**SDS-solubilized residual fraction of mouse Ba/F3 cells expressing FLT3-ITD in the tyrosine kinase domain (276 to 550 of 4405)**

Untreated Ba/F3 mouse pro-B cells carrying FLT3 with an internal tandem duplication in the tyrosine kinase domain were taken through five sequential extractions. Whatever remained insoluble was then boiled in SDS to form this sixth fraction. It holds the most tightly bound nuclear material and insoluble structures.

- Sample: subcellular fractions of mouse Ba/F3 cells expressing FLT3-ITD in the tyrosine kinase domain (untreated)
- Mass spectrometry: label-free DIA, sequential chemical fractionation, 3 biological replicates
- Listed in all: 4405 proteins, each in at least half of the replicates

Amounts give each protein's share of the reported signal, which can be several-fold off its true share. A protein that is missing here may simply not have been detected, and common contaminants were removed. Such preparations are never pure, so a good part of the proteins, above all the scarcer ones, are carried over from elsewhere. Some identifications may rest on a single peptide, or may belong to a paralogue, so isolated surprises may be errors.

gene	name	abundance (ppm)	seen in	usual location
Numa1	Nuclear mitotic apparatus protein 1	600	3/3	nucleus and nucleoplasm
Coro1a	Coronin-1A	600	3/3	cytoplasm and cytoskeleton
Rpl18a	Large ribosomal subunit protein eL20	600	3/3	cytoplasm
Anxa2	Annexin A2	600	3/3	secreted and extracellular space
Api5	Apoptosis inhibitor 5	590	3/3	nucleus and cytoplasm
Ly6e	Lymphocyte antigen 6E	590	3/3	cell membrane
Chchd3	MICOS complex subunit Mic19	590	3/3	mitochondrion and cytoplasm
Serbp1	SERPINE1 mRNA-binding protein 1	590	3/3	cytoplasm and nucleus
Anp32b	Acidic leucine-rich nuclear phosphoprotein 32 family member B	590	3/3	nucleus
Rps2	Small ribosomal subunit protein uS5	590	3/3	cytoplasm and nucleus
Ewsr1	RNA-binding protein EWS	590	3/3	nucleus and cytoplasm
Kpnb1	Importin subunit beta-1	590	3/3	cytoplasm and nucleus
Ddx47	Probable ATP-dependent RNA helicase DDX47	590	3/3	nucleus and nucleolus
Myo9b	Unconventional myosin-IXb	580	3/3	cytoplasm and cell cortex
2310050C09Rik		580	3/3	
Kpna2	Importin subunit alpha-1	580	3/3	cytoplasm and nucleus
Cct8	T-complex protein 1 subunit theta	570	3/3	cytoplasm and cytoskeleton
Mta2	Metastasis-associated protein MTA2	570	3/3	nucleus
Snrnp200	U5 small nuclear ribonucleoprotein 200 kDa helicase	570	3/3	nucleus
Fus	RNA-binding protein FUS	570	3/3	nucleus
Cs	Citrate synthase, mitochondrial	560	3/3	mitochondrion
Snrpc	U1 small nuclear ribonucleoprotein C	560	3/3	nucleus
Ruvbl2	RuvB-like 2	560	3/3	nucleus and nucleoplasm
Prpf8	Pre-mRNA-processing-splicing factor 8	560	3/3	nucleus
Rps21	Small ribosomal subunit protein eS21	560	3/3	cytoplasm and cytosol
Rab7a	Ras-related protein Rab-7a	560	3/3	cytoplasmic vesicle and phagosome membrane
Srrm2	Serine/arginine repetitive matrix protein 2	560	3/3	nucleus
Snd1	Staphylococcal nuclease domain-containing protein 1	550	3/3	cytoplasm and nucleus
Hadhb	Trifunctional enzyme subunit beta, mitochondrial	550	3/3	mitochondrion and endoplasmic reticulum
Rpl9	Large ribosomal subunit protein uL6	550	3/3	cytoplasm
Sf1	Splicing factor 1	550	3/3	nucleus
Mcm7	DNA replication licensing factor MCM7	550	3/3	nucleus and chromosome
Ssrp1	FACT complex subunit SSRP1	550	3/3	nucleus and chromosome
Sf3a1	Splicing factor 3A subunit 1	550	3/3	nucleus
Cox6c	Cytochrome c oxidase subunit 6C	550	3/3	mitochondrion
Mrpl12	Large ribosomal subunit protein bL12m	550	3/3	mitochondrion
Dlst	Dihydrolipoyllysine-residue succinyltransferase component of 2-oxoglutarate dehydrogenase complex, mitochondrial	550	3/3	mitochondrion and nucleus
Jup	Junction plakoglobin	540	3/3	cell junction and adherens junction
Lcp1	Plastin-2	540	3/3	cytoplasm and cytoskeleton
Ubtf	Nucleolar transcription factor 1	530	3/3	nucleus and nucleolus
Fubp1	Far upstream element-binding protein 1	530	3/3	nucleus
Sun2	SUN domain-containing protein 2	530	3/3	nucleus and endosome membrane
Nup35	Nucleoporin NUP35	530	3/3	nucleus and nuclear pore complex
Cbln4	Cerebellin-4	530	3/3	secreted and synapse
Ndufv2	NADH dehydrogenase [ubiquinone] flavoprotein 2, mitochondrial	520	3/3	mitochondrion
Dhx15	ATP-dependent RNA helicase DHX15	520	3/3	nucleus and nucleolus
Capza1	F-actin-capping protein subunit alpha-1	520	3/3	cytoplasm and cytoskeleton
Ywhae	14-3-3 protein epsilon	520	3/3	nucleus and cytoplasm
Gzmb	Granzyme B(G,H)	520	3/3	secreted and cytolytic granule
Actr3	Actin-related protein 3	520	3/3	cytoplasm and cytoskeleton
Eif6	Eukaryotic translation initiation factor 6	510	3/3	cytoplasm and nucleus
Actl6a	Actin-like protein 6A	510	3/3	nucleus
Dsp	Desmoplakin	510	3/3	cell junction and desmosome
Tpr	Nucleoprotein TPR	510	3/3	nucleus and nuclear pore complex
Slc25a4	ADP/ATP translocase 1	510	3/3	mitochondrion and membrane
Timm13	Mitochondrial import inner membrane translocase subunit Tim13	500	3/3	mitochondrion
Stt3a	Dolichyl-diphosphooligosaccharide--protein glycosyltransferase subunit STT3A	500	3/3	endoplasmic reticulum
Cstf2	Cleavage stimulation factor subunit 2	500	3/3	nucleus
Nup98	Nuclear pore complex protein Nup98-Nup96	500	3/3	nucleus and nuclear pore complex
Nup210	Nuclear pore membrane glycoprotein 210	500	3/3	nucleus and nuclear pore complex
Fermt3	Fermitin family homolog 3	490	3/3	cell projection and podosome
Ddx18	ATP-dependent RNA helicase DDX18	490	3/3	nucleus and nucleolus
Cox4i1	Cytochrome c oxidase subunit 4 isoform 1, mitochondrial	490	3/3	mitochondrion
Polr2c	DNA-directed RNA polymerase II subunit RPB3	490	3/3	nucleus
Rpl34	Large ribosomal subunit protein eL34	490	3/3	cytoplasm and cytosol
Pdcd11	Protein RRP5 homolog	480	3/3	nucleus and nucleolus
Aifm1	Apoptosis-inducing factor 1, mitochondrial	480	3/3	mitochondrion and cytoplasm
Plod3	Multifunctional procollagen lysine hydroxylase and glycosyltransferase LH3	470	3/3	rough endoplasmic reticulum and endoplasmic reticulum
Smarce1	SWI/SNF-related matrix-associated actin-dependent regulator of chromatin subfamily E member 1	470	3/3	nucleus
Gatad2a	Transcriptional repressor p66 alpha	470	3/3	nucleus and chromosome
Gtpbp4	GTP-binding protein 4	470	3/3	nucleus and nucleolus
Srsf5	Serine/arginine-rich splicing factor 5	470	3/3	nucleus
Tufm	Elongation factor Tu, mitochondrial	460	3/3	mitochondrion
Ranbp2	E3 SUMO-protein ligase RanBP2	460	3/3	nucleus and nuclear pore complex
Snrpa	U1 small nuclear ribonucleoprotein A	460	3/3	nucleus
Mif	Macrophage migration inhibitory factor	460	3/3	secreted and cytoplasm
Smc3	Structural maintenance of chromosomes protein 3	450	3/3	nucleus and chromosome
Snrnp40	U5 small nuclear ribonucleoprotein 40 kDa protein	450	3/3	nucleus
Eef2	Elongation factor 2	450	3/3	cytoplasm and nucleus
Puf60	Poly(U)-binding-splicing factor PUF60	450	3/3	nucleus
Sf3a3	Splicing factor 3A subunit 3	450	3/3	nucleus
Hmgb1	High mobility group protein B1	450	3/3	nucleus and cytoplasm
Imp3	U3 small nucleolar ribonucleoprotein protein IMP3	440	3/3	nucleus and nucleolus
Phf5a	PHD finger-like domain-containing protein 5A	440	3/3	nucleus
Nat10	RNA cytidine acetyltransferase	440	3/3	nucleus and nucleolus
Psip1	PC4 and SFRS1-interacting protein	440	3/3	nucleus
Atad1	Outer mitochondrial transmembrane helix translocase	440	3/3	mitochondrion and peroxisome
Spcs2	Signal peptidase complex subunit 2	440	3/3	endoplasmic reticulum
Echs1	Enoyl-CoA hydratase, mitochondrial	440	3/3	mitochondrion
Glyr1	Cytokine-like nuclear factor N-PAC	440	3/3	nucleus and chromosome
Rp1	Oxygen-regulated protein 1	440	3/3	cytoplasm and cytoskeleton
Sf3b4	Splicing factor 3B subunit 4	440	3/3	nucleus
Nup153	Nuclear pore complex protein Nup153	430	3/3	nucleus and nuclear pore complex
Eif4a3	Eukaryotic initiation factor 4A-III	430	3/3	nucleus and cytoplasm
Fut8	Alpha-(1,6)-fucosyltransferase	430	3/3	Golgi
Rrp1b	Ribosomal RNA processing protein 1 homolog B	430	3/3	nucleus and nucleolus
Incenp	Inner centromere protein	430	3/3	chromosome and centromere
Chd4	Chromodomain-helicase-DNA-binding protein 4	430	3/3	nucleus and cytoplasm
Wdr36		420	3/3	
Cycs	Cytochrome c, somatic	420	3/3	mitochondrion
Ndufs3	NADH dehydrogenase [ubiquinone] iron-sulfur protein 3, mitochondrial	420	3/3	mitochondrion
Sart1	U4/U6.U5 tri-snRNP-associated protein 1	420	3/3	nucleus
Ebna1bp2	Probable rRNA-processing protein EBP2	420	3/3	nucleus and nucleolus
Sec61g	Protein transport protein Sec61 subunit gamma	420	3/3	endoplasmic reticulum
Nol6	Nucleolar protein 6	420	3/3	nucleus and nucleolus
Smc1a	Structural maintenance of chromosomes protein 1A	420	3/3	nucleus and chromosome
Arpc5	Actin-related protein 2/3 complex subunit 5	410	3/3	cytoplasm and cytoskeleton
Snw1	SNW domain-containing protein 1	410	3/3	nucleus
Idh2	Isocitrate dehydrogenase [NADP], mitochondrial	410	3/3	mitochondrion
Cltc	Clathrin heavy chain 1	410	3/3	cytoplasmic vesicle membrane and membrane
Emg1	Ribosomal RNA small subunit methyltransferase NEP1	410	3/3	nucleus and nucleolus
Mcm6	DNA replication licensing factor MCM6	410	3/3	nucleus and chromosome
Nup50	Nuclear pore complex protein Nup50	410	3/3	nucleus and nuclear pore complex
Txn2	Thioredoxin, mitochondrial	410	3/3	mitochondrion
Rbm25	RNA-binding protein 25	410	3/3	nucleus and cytoplasm
Rpl22l1	Ribosomal protein eL22-like 1	410	3/3	
Dnaja2	DnaJ homolog subfamily A member 2	410	3/3	membrane
Tcp1	T-complex protein 1 subunit alpha	410	3/3	cytoplasm and cytosol
Mak16	Protein MAK16 homolog	410	3/3	nucleus and nucleolus
Ftsj3	pre-rRNA 2'-O-ribose RNA methyltransferase FTSJ3	400	3/3	nucleus and nucleolus
Cnbp	CCHC-type zinc finger nucleic acid binding protein	400	3/3	nucleus and cytoplasm
Ppp1ca	Serine/threonine-protein phosphatase PP1-alpha catalytic subunit	400	3/3	cytoplasm and nucleus
Sfxn1	Sideroflexin-1	400	3/3	mitochondrion
Ndufa8	NADH dehydrogenase [ubiquinone] 1 alpha subcomplex subunit 8	400	3/3	mitochondrion
Smarcc1	SWI/SNF complex subunit SMARCC1	400	3/3	nucleus and cytoplasm
Hsd17b12	Very-long-chain 3-oxoacyl-CoA reductase	400	3/3	endoplasmic reticulum
Clip2	CAP-Gly domain-containing linker protein 2	400	3/3	cytoplasm and cytoskeleton
Snrpb2	U2 small nuclear ribonucleoprotein B''	400	3/3	nucleus
Pwp2	Periodic tryptophan protein 2 homolog	390	3/3	nucleus and nucleolus
Bub3	Mitotic checkpoint protein BUB3	390	3/3	nucleus and chromosome
Gnl3	Guanine nucleotide-binding protein-like 3	390	3/3	nucleus and nucleolus
Ddx27	Probable ATP-dependent RNA helicase DDX27	390	3/3	nucleus and nucleolus
Gcn1	Stalled ribosome sensor GCN1	390	3/3	cytoplasm
Slc25a3	Solute carrier family 25 member 3	390	3/3	mitochondrion
U2af1	Splicing factor U2AF 35 kDa subunit	390	3/3	nucleus
Set	Protein SET	390	3/3	cytoplasm and cytosol
Myl6	Myosin light polypeptide 6	390	3/3	
Ndufs1	NADH-ubiquinone oxidoreductase 75 kDa subunit, mitochondrial	390	3/3	mitochondrion
Rbbp7	Histone-binding protein RBBP7	390	3/3	nucleus
Rps27	Small ribosomal subunit protein eS27	380	3/3	cytoplasm and nucleus
Bysl	Bystin	380	3/3	cytoplasm and nucleus
Heatr1		380	3/3	
Smchd1	Structural maintenance of chromosomes flexible hinge domain-containing protein 1	380	3/3	chromosome
Cct4	T-complex protein 1 subunit delta	380	3/3	cytoplasm and melanosome
Cyc1	Cytochrome c1, heme protein, mitochondrial	380	3/3	mitochondrion
Rpl32	Large ribosomal subunit protein eL32	380	3/3	cytoplasm
Aldh18a1	Delta-1-pyrroline-5-carboxylate synthase	380	3/3	mitochondrion
Dnmt1	DNA (cytosine-5)-methyltransferase 1	380	3/3	nucleus and cytoplasm
Pgam1	Phosphoglycerate mutase 1	370	3/3	
Prpf40a	Pre-mRNA-processing factor 40 homolog A	370	3/3	nucleus
Pycr2	Pyrroline-5-carboxylate reductase 2	370	3/3	cytoplasm and mitochondrion
Rbm8a	RNA-binding protein 8A	370	3/3	nucleus and cytoplasm
Son	Protein SON	370	3/3	nucleus
Mcm4	DNA replication licensing factor MCM4	370	3/3	nucleus and chromosome
Skp1	S-phase kinase-associated protein 1	370	3/3	
Hcfc1	Host cell factor 1	370	3/3	nucleus and cytoplasm
Fip1l1	Pre-mRNA 3'-end-processing factor FIP1	370	3/3	nucleus
Apex1	DNA repair nuclease/redox regulator APEX1	360	3/3	nucleus and nucleolus
Smu1	WD40 repeat-containing protein SMU1	360	3/3	cytoplasm and nucleus
Utp14a	U3 small nucleolar RNA-associated protein 14 homolog A	360	3/3	nucleus and nucleolus
Ywhag	14-3-3 protein gamma	360	3/3	cytoplasm and cytosol
Tpx2	Targeting protein for Xklp2	360	3/3	nucleus and cytoplasm
Ermp1	Endoplasmic reticulum metallopeptidase 1	360	3/3	endoplasmic reticulum
Hadha	Trifunctional enzyme subunit alpha, mitochondrial	360	3/3	mitochondrion
Hsd17b4	Peroxisomal multifunctional enzyme type 2	360	3/3	peroxisome
Nip7	60S ribosome subunit biogenesis protein NIP7 homolog	360	3/3	nucleus and nucleolus
Ndufa4	Cytochrome c oxidase subunit NDUFA4	350	3/3	mitochondrion
Stoml2	Stomatin-like protein 2, mitochondrial	350	3/3	cell membrane and mitochondrion
Rps24	Small ribosomal subunit protein eS24	350	3/3	cytoplasm and nucleus
Top2b	DNA topoisomerase 2-beta	350	3/3	nucleus and nucleolus
Tln1	Talin-1	350	3/3	cell projection and ruffle membrane
Cpsf6	Cleavage and polyadenylation specificity factor subunit 6	350	3/3	nucleus and nucleoplasm
Cacybp	Calcyclin-binding protein	350	3/3	nucleus and cytoplasm
Phgdh	D-3-phosphoglycerate dehydrogenase	350	3/3	
Eif2s1	Eukaryotic translation initiation factor 2 subunit 1	350	3/3	cytoplasm and stress granule
Lsm2	U6 snRNA-associated Sm-like protein LSm2	350	3/3	nucleus
Wbp11	WW domain-binding protein 11	350	3/3	nucleus and cytoplasm
Rbm17	Splicing factor 45	340	3/3	nucleus
Dnaja3	DnaJ homolog subfamily A member 3, mitochondrial	340	3/3	mitochondrion and cytoplasm
Scaf11		340	3/3	
Sec16a	Protein transport protein Sec16A	340	2/3	endoplasmic reticulum and Golgi
Cbwd1		340	2/3	
Srrt	Serrate RNA effector molecule homolog	340	3/3	nucleus and nucleoplasm
Smarca4	SWI/SNF-related matrix-associated actin-dependent regulator of chromatin subfamily A member 4	340	3/3	nucleus
Dazap1	DAZ-associated protein 1	340	3/3	cytoplasm and nucleus
Ccnk	Cyclin-K	340	3/3	nucleus
Tomm70	Mitochondrial import receptor subunit TOM70	340	3/3	mitochondrion
Vezf1		340	3/3	
Sec11a	Signal peptidase complex catalytic subunit SEC11A	340	3/3	endoplasmic reticulum
Cdc5l	Cell division cycle 5-like protein	340	3/3	nucleus and cytoplasm
Uqcrc1	Cytochrome b-c1 complex subunit 1, mitochondrial	340	3/3	mitochondrion
Llph	Protein LLP homolog	340	3/3	nucleus and nucleolus
Bicra	BRD4-interacting chromatin-remodeling complex-associated protein	340	3/3	nucleus
Capzb	F-actin-capping protein subunit beta	340	3/3	cytoplasm and cytoskeleton
Nap1l1	Nucleosome assembly protein 1-like 1	340	3/3	nucleus and cytoplasm
Nsun2	RNA cytosine C(5)-methyltransferase NSUN2	330	3/3	nucleus and nucleolus
Ddx42	ATP-dependent RNA helicase DDX42	330	3/3	cytoplasm and nucleus
Etfb	Electron transfer flavoprotein subunit beta	330	3/3	mitochondrion
Ccar1	Cell division cycle and apoptosis regulator protein 1	330	3/3	cytoplasm and perinuclear region
Rab33b	Ras-related protein Rab-33B	330	3/3	Golgi and preautophagosomal structure membrane
Tbl3	Transducin beta-like protein 3	330	3/3	nucleus and nucleolus
Tmem109	Voltage-gated monoatomic cation channel TMEM109	330	3/3	nucleus and endoplasmic reticulum
Cct3	T-complex protein 1 subunit gamma	330	3/3	cytoplasm
Nup205		330	3/3	
Fkbp8	Peptidyl-prolyl cis-trans isomerase FKBP8	330	3/3	mitochondrion
Nsf	Vesicle-fusing ATPase	330	3/3	cytoplasm
Fen1	Flap endonuclease 1	330	3/3	nucleus and nucleolus
Ptrh2	Peptidyl-tRNA hydrolase 2, mitochondrial	330	3/3	mitochondrion
Nudt21	Cleavage and polyadenylation specificity factor subunit 5	330	3/3	nucleus and cytoplasm
Impdh2	Inosine-5'-monophosphate dehydrogenase 2	330	3/3	cytoplasm and nucleus
Ndufb10	NADH dehydrogenase [ubiquinone] 1 beta subcomplex subunit 10	330	3/3	mitochondrion
Sec22b	Vesicle-trafficking protein SEC22b	330	3/3	endoplasmic reticulum and Golgi
Celf2	CUGBP Elav-like family member 2	330	3/3	nucleus and cytoplasm
Caprin1	Caprin-1	330	3/3	cytoplasm and cytoplasmic ribonucleoprotein granule
Znf706	Zinc finger protein 706	330	3/3	cytoplasm and nucleus
Sumo1	Small ubiquitin-related modifier 1	330	3/3	nucleus and cytoplasm
Rps23	Small ribosomal subunit protein uS12	330	3/3	cytoplasm and cytosol
Hells	Lymphocyte-specific helicase	330	3/3	nucleus
Rttn	Rotatin	320	3/3	cytoplasm and cytoskeleton
Xrn2	5'-3' exoribonuclease 2	320	3/3	nucleus and nucleolus
Cmas	N-acylneuraminate cytidylyltransferase	320	3/3	nucleus
Nop16	Nucleolar protein 16	320	3/3	nucleus and nucleolus
Rrp15	RRP15-like protein	320	3/3	
Safb	Scaffold attachment factor B1	320	3/3	nucleus
Flna	Filamin-A	320	3/3	cytoplasm and cell cortex
Actr2	Actin-related protein 2	320	3/3	cytoplasm and cytoskeleton
Kpna3	Importin subunit alpha-4	320	3/3	cytoplasm and nucleus
G3bp1	Ras GTPase-activating protein-binding protein 1	320	3/3	cytoplasm and cytosol
Tuba4a	Tubulin alpha-4A chain	320	3/3	cytoplasm and cytoskeleton
Ppan	Suppressor of SWI4 1 homolog	320	3/3	nucleus and nucleolus
Mafg	Transcription factor MafG	320	3/3	nucleus
Tcof1	Treacle protein	320	3/3	nucleus and nucleolus
Slc25a1	Tricarboxylate transport protein, mitochondrial	320	3/3	mitochondrion
Atp5pb	ATP synthase peripheral stalk subunit b, mitochondrial	320	3/3	mitochondrion
Wdr43	WD repeat-containing protein 43	320	3/3	nucleus and nucleolus
Nup54	Nuclear pore complex protein Nup54	320	3/3	nucleus and nuclear pore complex
Vrk1	Serine/threonine-protein kinase VRK1	320	3/3	nucleus and cytoplasm
Rpf2	Ribosome production factor 2 homolog	320	3/3	nucleus and nucleolus
Rab35	Ras-related protein Rab-35	320	3/3	cell membrane and membrane
Rab6a	Ras-related protein Rab-6A	320	3/3	Golgi and cytoplasmic vesicle
Hist2h2ab		320	3/3	
Atp5f1e	ATP synthase F(1) complex subunit epsilon, mitochondrial	310	3/3	mitochondrion
Cdk1	Cyclin-dependent kinase 1	310	3/3	nucleus and cytoplasm
Ubap2l	Ubiquitin-associated protein 2-like	310	3/3	nucleus and chromosome
Mthfd1	C-1-tetrahydrofolate synthase, cytoplasmic	310	3/3	cytoplasm
Snrpd1	Small nuclear ribonucleoprotein Sm D1	310	3/3	cytoplasm and cytosol
St13	Hsc70-interacting protein	310	3/3	cytoplasm
Tkt	Transketolase	310	3/3	
Lsm4	U6 snRNA-associated Sm-like protein LSm4	310	3/3	nucleus
Creb1	Cyclic AMP-responsive element-binding protein 1	310	3/3	nucleus
Ube2n	Ubiquitin-conjugating enzyme E2 N	310	3/3	nucleus and cytoplasm
Rfc2	Replication factor C subunit 2	310	3/3	nucleus
Surf6	Surfeit locus protein 6	310	3/3	nucleus and nucleoplasm
Aurkb	Aurora kinase B	310	3/3	nucleus and chromosome
Clic1	Chloride intracellular channel protein 1	310	3/3	nucleus and cytoplasm
Sep-02		310	3/3	
Cyb5b	Cytochrome b5 type B	310	3/3	mitochondrion
Cct5	T-complex protein 1 subunit epsilon	310	3/3	cytoplasm and cytoskeleton
Tfam	Transcription factor A, mitochondrial	310	3/3	mitochondrion and nucleus
Rad21	Double-strand-break repair protein rad21 homolog	300	3/3	nucleus and chromosome
Ddx6	Probable ATP-dependent RNA helicase DDX6	300	3/3	cytoplasm and p-body
Tubb4b	Tubulin beta-4B chain	300	3/3	cytoplasm and cytoskeleton
Ndufb5	NADH dehydrogenase [ubiquinone] 1 beta subcomplex subunit 5, mitochondrial	300	3/3	mitochondrion
Cct2	T-complex protein 1 subunit beta	300	3/3	cytoplasm
Srp9	Signal recognition particle 9 kDa protein	300	3/3	cytoplasm
Dpf2	Zinc finger protein ubi-d4	300	3/3	nucleus and cytoplasm
Nxf1	Nuclear RNA export factor 1	300	3/3	nucleus and nucleoplasm
Rab18	Ras-related protein Rab-18	300	3/3	endoplasmic reticulum and Golgi
Tecr	Very-long-chain enoyl-CoA reductase	300	3/3	endoplasmic reticulum
Tuba8	Tubulin alpha-8 chain	300	3/3	cytoplasm and cytoskeleton
Dnttip2	Deoxynucleotidyltransferase terminal-interacting protein 2	300	3/3	nucleus and nucleolus
Usp39	Ubiquitin carboxyl-terminal hydrolase 39	300	3/3	nucleus
Ube2i	SUMO-conjugating enzyme UBC9	300	3/3	nucleus and cytoplasm
Tomm20	Mitochondrial import receptor subunit TOM20 homolog	290	3/3	mitochondrion
Ppp2r1a	Serine/threonine-protein phosphatase 2A 65 kDa regulatory subunit A alpha isoform	290	3/3	cytoplasm and nucleus